## Protein inventory of adult male Göttingen minipig liver microsomes, second series

Liver microsomes from adult male Göttingen minipigs were measured by label-free mass spectrometry. Amounts were calibrated against spiked E. coli reference peptides. Microsomes concentrate the endoplasmic-reticulum enzymes that metabolise drugs, chiefly cytochrome P450s and their partner proteins.

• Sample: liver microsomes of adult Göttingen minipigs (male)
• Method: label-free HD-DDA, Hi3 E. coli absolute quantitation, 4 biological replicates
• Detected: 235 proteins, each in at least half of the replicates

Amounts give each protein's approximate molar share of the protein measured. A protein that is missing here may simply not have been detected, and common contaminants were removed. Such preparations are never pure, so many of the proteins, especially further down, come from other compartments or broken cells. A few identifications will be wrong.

• FMO1, Flavin-containing monooxygenase 1 [P16549]	6.7%, known location: endoplasmic reticulum
• CYB5A, Cytochrome b5 [P00172]	5.9%, known location: endoplasmic reticulum and microsome membrane
• HBA, Hemoglobin subunit alpha [P01965]	4.5%
• HBB, Hemoglobin subunit beta [P02067]	4.2%
• PGRMC1, Membrane-associated progesterone receptor component 1 [Q95250]	2.4%, known location: microsome membrane and smooth endoplasmic reticulum membrane
• Q29550, Liver carboxylesterase	2.4%, known location: endoplasmic reticulum
• ACTB, Actin, cytoplasmic 1 [Q6QAQ1]	1.8%, known location: cytoplasm and cytoskeleton
• VCP, Transitional endoplasmic reticulum ATPase [P03974]	1.7%, known location: cytoplasm and cytosol
• EPHX1, Epoxide hydrolase 1 [P79381]	1.5%, known location: microsome membrane and endoplasmic reticulum
• CYP2D25, Vitamin D(3) 25-hydroxylase [O46658]	1.4%, known location: endoplasmic reticulum and microsome membrane
• ATP5F1A, ATP synthase F(1) complex subunit alpha, mitochondrial [P80021]	1.4%, known location: mitochondrion and cell membrane
• MAOB, Amine oxidase [flavin-containing] B [Q6PLK3]	1.4%, known location: mitochondrion
• FTL, Ferritin light chain [P19133]	0.96%, known location: cytoplasmic vesicle and autophagosome
• CALR, Calreticulin [P28491]	0.93%, known location: endoplasmic reticulum and cytoplasm
• CYP2C33, Cytochrome P450 2C33 [A0A0H4J4A5]	0.77%
• BHMT, Betaine--homocysteine S-methyltransferase 1 [Q95332]	0.7%, known location: cytoplasm and cytosol
• FTH1, Ferritin heavy chain [P19130]	0.63%, known location: cytoplasm and lysosome
• APOC3, Apolipoprotein C-III [P27917]	0.61%, known location: secreted
• CYP3A46, Cytochrome P450 [A7KZR2]	0.56%
• ALDH2, Aldehyde dehydrogenase, mitochondrial [Q2XQV4]	0.55%, known location: mitochondrion
• P51781, Glutathione S-transferase alpha M14	0.55%, known location: cytoplasm
• FABP1, Fatty acid-binding protein, liver [P49924]	0.54%, known location: cytoplasm
• CAT, Catalase [O62839]	0.53%, known location: peroxisome
• MYL6, Myosin light polypeptide 6 [P60662]	0.52%
• ATP5PO, ATP synthase peripheral stalk subunit OSCP, mitochondrial [Q2EN81]	0.5%, known location: mitochondrion
• CYB5R3, NADH-cytochrome b5 reductase 3 [P83686]	0.49%, known location: endoplasmic reticulum and mitochondrion
• ATP5PF, ATP synthase peripheral stalk subunit F6, mitochondrial [P13618]	0.49%, known location: mitochondrion
• ALB, Albumin [P08835]	0.49%, known location: secreted
• HSP90B1, Endoplasmin [Q29092]	0.47%, known location: endoplasmic reticulum and sarcoplasmic reticulum lumen
• CYP2C42, Cytochrome P450 2C42 [P79402]	0.47%, known location: endoplasmic reticulum and microsome membrane
• COX5B, Cytochrome c oxidase subunit 5B, mitochondrial [Q5S3G4]	0.46%, known location: mitochondrion
• RPLP2, Large ribosomal subunit protein P2 [Q29315]	0.45%
• SDHA, Succinate dehydrogenase [ubiquinone] flavoprotein subunit, mitochondrial [Q0QF01]	0.43%, known location: mitochondrion
• CBR1, Carbonyl reductase [NADPH] 1 [Q28960]	0.43%, known location: cytoplasm
• POR, NADPH--cytochrome P450 reductase [P04175]	0.43%, known location: endoplasmic reticulum
• CYP4A21, Taurochenodeoxycholic 6 alpha-hydroxylase [Q9GJX5]	0.42%, known location: endoplasmic reticulum
• COX6C, Cytochrome c oxidase subunit 6C [A1XQT2]	0.41%, known location: mitochondrion
• RPLP1, Large ribosomal subunit protein P1 [A1XQU7]	0.39%
• HSPA5, 78 kDa glucose-regulated protein [GRP78_PIG]	0.38%
• HPD, 4-hydroxyphenylpyruvate dioxygenase [Q02110]	0.37%, known location: cytoplasm and endoplasmic reticulum
• TF, Serotransferrin [P09571]	0.37%, known location: secreted
• ATP5ME, ATP synthase F(0) complex subunit e, mitochondrial [Q9MYT8]	0.37%, known location: mitochondrion
• SOD1, Superoxide dismutase [Cu-Zn] [P04178]	0.36%, known location: cytoplasm and nucleus
• TUBB, Tubulin beta chain [Q767L7]	0.35%, known location: cytoplasm and cytoskeleton
• HSPA1L, Heat shock 70 kDa protein 1-like [A5A8V7]	0.34%
• PPIA, Peptidyl-prolyl cis-trans isomerase A [P62936]	0.33%, known location: cytoplasm and secreted
• ETFDH, Electron transfer flavoprotein-ubiquinone oxidoreductase, mitochondrial [P55931]	0.33%, known location: mitochondrion
• MGST1, Microsomal glutathione S-transferase 1 [P79382]	0.33%, known location: endoplasmic reticulum and mitochondrion
• HADHA, Trifunctional enzyme subunit alpha, mitochondrial [Q29554]	0.32%, known location: mitochondrion
• VIM, Vimentin [P02543]	0.32%, known location: cytoplasm and cytoskeleton
• SAR1B, Small COPII coat GTPase SAR1B [Q5PYH3]	0.31%, known location: endoplasmic reticulum and Golgi
• RPL6, Large ribosomal subunit protein eL6 [Q2YGT9]	0.3%, known location: cytoplasm and cytosol
• RPL15, Large ribosomal subunit protein eL15 [P79324]	0.29%, known location: cytoplasm
• HSPB1, Heat shock protein beta-1 [Q5S1U1]	0.29%, known location: cytoplasm and nucleus
• SDHB, Succinate dehydrogenase [ubiquinone] iron-sulfur subunit, mitochondrial [Q007T0]	0.29%, known location: mitochondrion
• RPS21, Small ribosomal subunit protein eS21 [P63221]	0.27%, known location: cytoplasm and cytosol
• GSTO1, Glutathione S-transferase omega-1 [Q9N1F5]	0.27%, known location: cytoplasm and cytosol
• RPN1, Dolichyl-diphosphooligosaccharide--protein glycosyltransferase subunit 1 [Q9GMB0]	0.26%, known location: endoplasmic reticulum
• GAPDH, Glyceraldehyde-3-phosphate dehydrogenase [P00355]	0.26%, known location: cytoplasm and cytosol
• DBI, Acyl-CoA-binding protein [P12026]	0.26%, known location: endoplasmic reticulum and Golgi
• RDX, Radixin [P26044]	0.25%, known location: cell membrane and cytoplasm
• TUBA1B, Tubulin alpha-1B chain [Q2XVP4]	0.24%, known location: cytoplasm and cytoskeleton
• FBP1, Fructose-1,6-bisphosphatase 1 [P00636]	0.24%
• MTTP, Microsomal triglyceride transfer protein large subunit [Q865F1]	0.24%, known location: endoplasmic reticulum and Golgi
• DLD, Dihydrolipoyl dehydrogenase, mitochondrial [P09623]	0.24%, known location: mitochondrion and nucleus
• RPS19, Small ribosomal subunit protein eS19 [Q29308]	0.24%, known location: cytoplasm and nucleus
• RPS12, Small ribosomal subunit protein eS12 [P46405]	0.23%, known location: nucleus and nucleolus
• VDAC1/VDAC3, Non-selective voltage-gated ion channel VDAC1 [Q9MZ16]	0.23%, known location: mitochondrion and cell membrane
• ATP5MF, ATP synthase F(0) complex subunit f, mitochondrial [Q95339]	0.23%, known location: mitochondrion
• SORD, Sorbitol dehydrogenase [Q29318]	0.23%, known location: mitochondrion and cell projection
• ANXA2, Annexin A2 [P19620]	0.22%, known location: secreted and extracellular space
• RPS20, Small ribosomal subunit protein uS10 [A1XQU9]	0.22%, known location: cytoplasm
• MX1, Interferon-induced GTP-binding protein Mx1 [P27594]	0.22%, known location: cytoplasm and endoplasmic reticulum
• UCHL5, Ubiquitin carboxyl-terminal hydrolase isozyme L5 [Q06AT3]	0.22%, known location: cytoplasm and nucleus
• CYP2B22, Cytochrome P450 2B22 [Q8SQ67]	0.22%
• RPSA, Small ribosomal subunit protein uS2 [Q4GWZ2]	0.22%, known location: cell membrane and cytoplasm
• RGN, Regucalcin [Q06AA3]	0.22%, known location: cytoplasm
• MT-ATP8, ATP synthase F(0) complex subunit 8 [Q35914]	0.22%, known location: mitochondrion
• GLRX, Glutaredoxin-1 [P12309]	0.22%, known location: cytoplasm
• GSN, Gelsolin [P20305]	0.21%, known location: cytoplasm and cytoskeleton
• ACTA1, Actin, alpha skeletal muscle [P68137]	0.2%, known location: cytoplasm and cytoskeleton
• RPL18, Large ribosomal subunit protein eL18 [Q95342]	0.2%, known location: cytoplasm and cytosol
• SLC25A6, ADP/ATP translocase 3 [Q6QRN9]	0.2%, known location: mitochondrion and membrane
• HSPA1B, Heat shock 70 kDa protein 1B [Q6S4N2]	0.19%, known location: cytoplasm and cytoskeleton
• RPS15, Small ribosomal subunit protein uS19 [P62844]	0.19%, known location: cytoplasm
• ARG1, Arginase-1 [Q95JC8]	0.19%, known location: cytoplasm
• CYP2A19, Cytochorme P450 2A19 [Q8SQ68]	0.19%
• CYP51A1, Cytochrome P450, family 51, subfamily A, polypeptide 1 [D0G6S0]	0.19%
• NPC1, NPC intracellular cholesterol transporter 1 [P56941]	0.18%, known location: late endosome membrane and lysosome
• AKR1A1/AKR1B1, Aldo-keto reductase family 1 member A1 [P50578]	0.18%, known location: cytoplasm and cytosol
• ENO3, Beta-enolase [Q1KYT0]	0.18%, known location: cytoplasm
• GANAB, Neutral alpha-glucosidase AB [P79403]	0.18%, known location: endoplasmic reticulum and Golgi
• UBA52, Ubiquitin-ribosomal protein eL40 fusion protein [P63053]	0.17%, known location: cytoplasm and nucleus
• COX4I1, Cytochrome c oxidase subunit 4 isoform 1, mitochondrial [Q95283]	0.17%, known location: mitochondrion
• FTCD, Formimidoyltransferase-cyclodeaminase [P53603]	0.17%, known location: cytoplasm and cytosol
• RPL29, Large ribosomal subunit protein eL29 [Q95281]	0.17%, known location: cytoplasm
• RPL14, Large ribosomal subunit protein eL14 [A1XQU3]	0.17%, known location: cytoplasm
• HPX, Hemopexin [P50828]	0.17%, known location: secreted
• GLUD1, Glutamate dehydrogenase 1, mitochondrial [P42174]	0.16%, known location: mitochondrion and endoplasmic reticulum
• RPL10A, Large ribosomal subunit protein uL1 [P53027]	0.16%, known location: cytoplasm
• CYP2D6, Cytochrome P450 family 2 subfamily D polypeptide 6 [Q1HLR0]	0.16%
• APOE, Apolipoprotein E [P18650]	0.16%, known location: secreted and extracellular space
• RPS17, Small ribosomal subunit protein eS17 [Q6QAP7]	0.16%, known location: cytoplasm and nucleus
• RPS3, Small ribosomal subunit protein uS3 [Q0Z8U2]	0.15%, known location: cytoplasm and nucleus
• RPLP0, Large ribosomal subunit protein uL10 [Q29214]	0.15%, known location: nucleus and cytoplasm
• HSPA1A, Heat shock 70 kDa protein 1A [P34930]	0.15%, known location: cytoplasm and nucleus
• GATM, Glycine amidinotransferase, mitochondrial [P50441]	0.15%, known location: mitochondrion
• Q28980, Cytochrome P450 2C36	0.15%
• CBR2, Carbonyl reductase [NADPH] 2 [Q29529]	0.15%, known location: mitochondrion
• ETFB, Electron transfer flavoprotein subunit beta [Q6UAQ8]	0.15%, known location: mitochondrion
• MDH2, Malate dehydrogenase, mitochondrial [P00346]	0.15%, known location: mitochondrion
• PGK2, Phosphoglycerate kinase 2 [Q6RI85]	0.15%, known location: cytoplasm
• MOCS3, Adenylyltransferase and sulfurtransferase MOCS3 [A5GFZ6]	0.14%, known location: cytoplasm and cytosol
• CYP1A2, Cytochrome P450 [F1SJ26]	0.14%
• RPS13, Small ribosomal subunit protein uS15 [P62279]	0.14%, known location: cytoplasm and nucleus
• TKFC, Triokinase/FMN cyclase [F1RKQ4]	0.14%
• TFRC, Transferrin receptor protein 1 [Q8HZV3]	0.13%, known location: cell membrane and melanosome
• UOX, Uricase [P16164]	0.13%, known location: peroxisome
• RPS16, Small ribosomal subunit protein uS9 [Q29201]	0.13%, known location: cytoplasm and nucleus
• SFXN1, Sideroflexin-1 [A5A761]	0.12%, known location: mitochondrion
• RPL31, Large ribosomal subunit protein eL31 [P62901]	0.12%, known location: cytoplasm
• FAU, Small ribosomal subunit protein eS30 [P62863]	0.12%
• CYP27A1, Cytochrome P450 [A7KZR6]	0.12%
• VDAC2, Non-selective voltage-gated ion channel VDAC2 [Q9MZ15]	0.12%, known location: mitochondrion and membrane
• HP, Haptoglobin [Q8SPS7]	0.12%, known location: secreted
• RPS9, Small ribosomal subunit protein uS4 [Q29197]	0.11%, known location: cytoplasm and nucleus
• COX7A1, Cytochrome c oxidase subunit 7A1, mitochondrial [Q8SPJ9]	0.11%, known location: mitochondrion
• RPL22, Large ribosomal subunit protein eL22 [P67985]	0.11%, known location: cytoplasm
• RPS18, Small ribosomal subunit protein uS13 [P62272]	0.11%, known location: cytoplasm
• TMBIM6, Bax inhibitor 1 [Q66RM2]	0.1%, known location: endoplasmic reticulum
• HADH, Hydroxyacyl-coenzyme A dehydrogenase, mitochondrial [P00348]	0.099%, known location: mitochondrion
• ANPEP, Aminopeptidase N [P15145]	0.096%, known location: cell membrane
• ATP1A1, Sodium/potassium-transporting ATPase subunit alpha-1 [P05024]	0.096%, known location: cell membrane and basolateral cell membrane
• RPL35, Large ribosomal subunit protein uL29 [Q29361]	0.093%, known location: cytoplasm
• GOT2, Aspartate aminotransferase, mitochondrial [P00506]	0.093%, known location: mitochondrion and cell membrane
• RPL27, Large ribosomal subunit protein eL27 [A1XQU5]	0.092%, known location: cytoplasm and cytosol
• VCL, Vinculin [P26234]	0.091%, known location: cell membrane and cell junction
• Q28971, Cytochrome P450 2C32	0.09%
• CTH, Cystathionine gamma-lyase [Q19QT7]	0.089%, known location: cytoplasm
• PCCB, Propionyl-CoA carboxylase beta chain, mitochondrial [P79384]	0.089%, known location: mitochondrion
• PTGR1, Prostaglandin reductase 1 [Q29073]	0.088%, known location: cytoplasm
• TMCO1, Calcium load-activated calcium channel [C5HGF3]	0.086%, known location: endoplasmic reticulum and Golgi
• IYD, Iodotyrosine deiodinase 1 [Q6TA49]	0.086%, known location: cell membrane and cytoplasmic vesicle membrane
• ACADM, Medium-chain specific acyl-CoA dehydrogenase, mitochondrial [P41367]	0.086%, known location: mitochondrion
• RPL23, Large ribosomal subunit protein uL14 [P62831]	0.083%, known location: cytoplasm
• SCARB1, Scavenger receptor class B member 1 [Q8SQC1]	0.082%, known location: cell membrane and membrane
• ACADS, Short-chain specific acyl-CoA dehydrogenase, mitochondrial [P79273]	0.081%, known location: mitochondrion
• LTF, Lactotransferrin [P14632]	0.08%, known location: secreted and cytoplasmic granule
• APOA1, Apolipoprotein A-I [P18648]	0.077%, known location: secreted
• HPRT1, Hypoxanthine-guanine phosphoribosyltransferase [Q45FY6]	0.075%, known location: cytoplasm
• MIF, Macrophage migration inhibitory factor [P80928]	0.074%, known location: secreted and cytoplasm
• PSAP, Saposin-B-Val [P81405]	0.072%
• THPO, Thrombopoietin [P42706]	0.07%, known location: secreted
• RBP4, Retinol-binding protein 4 [P27485]	0.069%, known location: secreted
• COX7C, Cytochrome c oxidase subunit 7C, mitochondrial [Q1W0Y2]	0.069%, known location: mitochondrion
• CTSD, Cathepsin D [P00795]	0.067%, known location: lysosome and melanosome
• DHDH, Trans-1,2-dihydrobenzene-1,2-diol dehydrogenase [Q9TV69]	0.066%
• HSP90AA1, Heat shock protein HSP 90-alpha [O02705]	0.066%, known location: nucleus and cytoplasm
• EIF4A3, Eukaryotic initiation factor 4A-III [A6M931]	0.065%, known location: nucleus and cytoplasm
• MSN, Moesin [P26042]	0.065%, known location: cell membrane and cytoplasm
• RPN2, Dolichyl-diphosphooligosaccharide--protein glycosyltransferase subunit 2 [Q9GL01]	0.064%, known location: endoplasmic reticulum
• MAOA, Amine oxidase [flavin-containing] A [Q6Q2J0]	0.063%, known location: mitochondrion
• GUCY2C, Guanylyl cyclase C [P55204]	0.063%, known location: cell membrane and endoplasmic reticulum
• RPL3, Large ribosomal subunit protein uL3 [Q29293]	0.063%, known location: nucleus and nucleolus
• PGK1, Phosphoglycerate kinase 1 [Q7SIB7]	0.062%, known location: cytoplasm and cytosol
• OTC, Ornithine transcarbamylase, mitochondrial [O19072]	0.062%, known location: mitochondrion
• CYP2C34, Cytochrome P450 2C34 [Q5S8C4]	0.061%
• DLST, Dihydrolipoyllysine-residue succinyltransferase component of 2-oxoglutarate dehydrogenase complex, mitochondrial [Q9N0F1]	0.061%, known location: mitochondrion and nucleus
• C3, Complement C3 [P01025]	0.06%, known location: secreted and cell surface
• VTN, Vitronectin [P48819]	0.06%, known location: secreted and extracellular space
• CYP1A1, Cytochrome P450 [Q8SQ69]	0.058%
• MYL9, Myosin regulatory light polypeptide 9 [P29269]	0.057%, known location: cytoplasm and cytoskeleton
• TPI1, Triosephosphate isomerase [Q29371]	0.056%, known location: cytoplasm
• NPG4, Protegrin-4 [P49933]	0.056%, known location: secreted
• GOT1, Aspartate aminotransferase, cytoplasmic [P00503]	0.054%, known location: cytoplasm
• RAB14, Ras-related protein Rab-14 [Q52NJ6]	0.053%, known location: recycling endosome and early endosome membrane
• DHRS4, Dehydrogenase/reductase SDR family member 4 [Q8WNV7]	0.052%, known location: peroxisome
• DDOST, Dolichyl-diphosphooligosaccharide--protein glycosyltransferase 48 kDa subunit [Q29381]	0.051%, known location: endoplasmic reticulum
• NME2, Nucleoside diphosphate kinase B [Q2EN76]	0.051%, known location: cytoplasm and cell projection
• ATP2A2, Sarcoplasmic/endoplasmic reticulum calcium ATPase 2 [P11607]	0.051%, known location: endoplasmic reticulum and sarcoplasmic reticulum membrane
• ACY1, Aminoacylase-1 [P37111]	0.051%, known location: cytoplasm
• TPM1, Tropomyosin alpha-1 chain [P42639]	0.05%, known location: cytoplasm and cytoskeleton
• TPM4, Tropomyosin alpha-4 chain [P67937]	0.05%, known location: cytoplasm and cytoskeleton
• MTARC2, Mitochondrial amidoxime reducing component 2 [P0C2C3]	0.05%, known location: peroxisome and mitochondrion
• ATP1B1, Sodium/potassium-transporting ATPase subunit beta-1 [P05027]	0.05%, known location: cell membrane and apical cell membrane
• HMGB2, High mobility group protein B2 [P17741]	0.049%, known location: nucleus and chromosome
• RPL11, Large ribosomal subunit protein uL5 [Q29205]	0.048%, known location: nucleus and nucleolus
• FAAH, Fatty-acid amide hydrolase 1 [Q9TUI8]	0.047%, known location: endoplasmic reticulum and Golgi
• HSD3B, 3 beta-hydroxysteroid dehydrogenase/Delta 5-->4-isomerase [Q9N119]	0.046%, known location: endoplasmic reticulum and mitochondrion
• STAT1, Signal transducer and activator of transcription 1 [Q764M5]	0.045%, known location: cytoplasm and nucleus
• ITGB1, Integrin beta-1 [Q9GLP0]	0.044%, known location: cell membrane and cell projection
• P02554, Tubulin beta chain	0.044%, known location: cytoplasm and cytoskeleton
• COMT, Catechol O-methyltransferase [Q99028]	0.041%, known location: cytoplasm and cell membrane
• PRDX2, Peroxiredoxin-2 [P52552]	0.041%, known location: cytoplasm
• PRDX6, Peroxiredoxin-6 [Q9TSX9]	0.041%, known location: cytoplasm and lysosome
• P01846, Ig lambda chain C region	0.039%
• ACADL, Long-chain specific acyl-CoA dehydrogenase, mitochondrial [P79274]	0.038%, known location: mitochondrion
• PLG, Plasminogen [P06867]	0.038%, known location: secreted
• CYP2C49, Cytochrome P450 2C49 [Q8SQ65]	0.038%
• HEBP1, Heme-binding protein 1 [Q5ISC6]	0.037%, known location: cytoplasm
• PHGDH, D-3-phosphoglycerate dehydrogenase [A5GFY8]	0.037%
• ANXA4, Annexin A4 [P08132]	0.036%, known location: zymogen granule membrane
• HMOX1, Heme oxygenase 1 [P32394]	0.033%, known location: endoplasmic reticulum
• RPL10, Large ribosomal subunit protein uL16 [Q29195]	0.032%, known location: cytoplasm
• CFL2, Cofilin-2 [Q5G6V9]	0.032%, known location: nucleus and cytoplasm
• CD47, Leukocyte surface antigen CD47 [Q9GKE8]	0.03%, known location: cell membrane
• GULO, L-gulonolactone oxidase [Q8HXW0]	0.03%, known location: microsome membrane and endoplasmic reticulum
• UGP2, UTP--glucose-1-phosphate uridylyltransferase [P79303]	0.03%, known location: cytoplasm
• RAB1B, Ras-related protein Rab-1B [Q06AU7]	0.029%, known location: cytoplasm and membrane
• ARL6IP5, PRA1 family protein 3 [Q56P28]	0.028%, known location: endoplasmic reticulum and cell membrane
• MTX1, Metaxin-1 [Q27HK4]	0.027%, known location: mitochondrion
• ATP1A2, Sodium/potassium-transporting ATPase subunit alpha-2 [D2WKD8]	0.025%, known location: membrane and cell membrane
• PROC, Vitamin K-dependent protein C [Q9GLP2]	0.024%, known location: secreted and Golgi
• CYP4V2, Cytochrome P450 [A7KZS1]	0.023%
• RACK1, Small ribosomal subunit protein RACK1 [P63246]	0.023%, known location: cell membrane and cytoplasm
• LAP3, Cytosol aminopeptidase [P28839]	0.023%, known location: cytoplasm
• CA3, Carbonic anhydrase 3 [Q5S1S4]	0.022%, known location: cytoplasm
• COPB1, Coatomer subunit beta [D2SW95]	0.021%, known location: cytoplasm and Golgi
• GDI2, Rab GDP dissociation inhibitor beta [Q6Q7J2]	0.021%, known location: cytoplasm and membrane
• TXN, Thioredoxin [P82460]	0.021%, known location: nucleus and cytoplasm
• GPX1, Glutathione peroxidase 1 [Q8MJ14]	0.02%, known location: cytoplasm and mitochondrion
• GLUL, Glutamine synthetase [P46410]	0.019%, known location: cytoplasm and cytosol
• IDH2, Isocitrate dehydrogenase [NADP], mitochondrial [P33198]	0.018%, known location: mitochondrion
• PSME1, Proteasome activator complex subunit 1 [Q64L94]	0.018%
• ABAT, 4-aminobutyrate aminotransferase, mitochondrial [P80147]	0.017%, known location: mitochondrion
• CMPK1, UMP-CMP kinase [Q29561]	0.017%, known location: nucleus and cytoplasm
• MSMO1, Methylsterol monooxygenase 1 [Q6UGB2]	0.017%, known location: endoplasmic reticulum
• HSPA6, Heat shock 70 kDa protein 6 [Q04967]	0.013%
• ITIH1, Inter-alpha-trypsin inhibitor heavy chain H1 [Q29052]	0.01%, known location: secreted
• SERPINA1, Alpha-1-antitrypsin [P50447]	0.01%, known location: secreted
• Q28974, Cytochrome P450 2C33v3	0.0095%
• GPI, Glucose-6-phosphate isomerase [P08059]	0.008%, known location: cytoplasm and secreted
• AFP, Alpha-fetoprotein [Q8MJ76]	0.0061%, known location: secreted
• RPL13A, Large ribosomal subunit protein uL13 [Q95307]	0.0043%, found in 3 of 4, known location: cytoplasm
• STAT3, Signal transducer and activator of transcription 3 [Q19S50]	0.0041%, known location: cytoplasm and nucleus

Flavin-containing monooxygenase 1, cytochrome b5, PGRMC1, liver carboxylesterase, epoxide hydrolase 1 and CYP2D25 are among the most abundant rows, much of it phase I metabolism and its partner proteins. Haemoglobin reflects blood retained in the liver. Mitochondrial proteins such as ATP synthase subunits and cytochrome c oxidase show that the fraction is not pure endoplasmic reticulum. Values are each protein's share of the total measured signal, about a quarter of which is the spiked standard, not absolute amounts.